Title: GCLM, GCS light chain, Sus scrofa

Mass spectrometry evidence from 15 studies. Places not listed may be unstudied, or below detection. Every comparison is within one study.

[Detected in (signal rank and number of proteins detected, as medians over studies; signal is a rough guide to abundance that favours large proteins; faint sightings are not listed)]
- pancreatic ductal organoids [rank 1400 of 8300 (1 study)]
- cecum [rank 1100 of 3500 (1 study)]
- skeletal muscle [rank 1100 of 3000 (1 study)]
- granulosa cells [rank 1400 of 3700 (2 studies, 1200 to 1600)]
- liver [rank 1900 of 5600 (1 study)]
- lung [rank 1800 of 4600 (1 study)]
- caudate nucleus [rank 2200 of 5100 (1 study)]
- anterior pituitary cells [rank 2500 of 6400 (1 study)]
- lung [rank 2600 of 6100 (1 study)]
- duodenum [rank 2000 of 3500 (1 study)]
- pituitary gland [rank 2800 of 6400 (1 study)]
- longissimus dorsi muscle [rank 2500 of 5100 (1 study)]
- kidney [rank 2100 of 3300 (1 study)]
- endometrium [rank 2600 of 5100 (1 study)]
- pancreas [rank 2900 of 6000 (1 study)]
- proximal colon [rank 2200 of 3500 (1 study)]
- cerebral cortex [rank 2800 of 4600 (1 study)]

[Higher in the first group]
- 6 months vs 0 months old, large-body Lijiang pigs, in longissimus dorsi muscle of large-body Lijiang pigs: 2.1-fold (n=3)
- 6 months vs 0 months old, small-body Lijiang pigs, in longissimus dorsi muscle of small-body Lijiang pigs: 3.2-fold (n=3)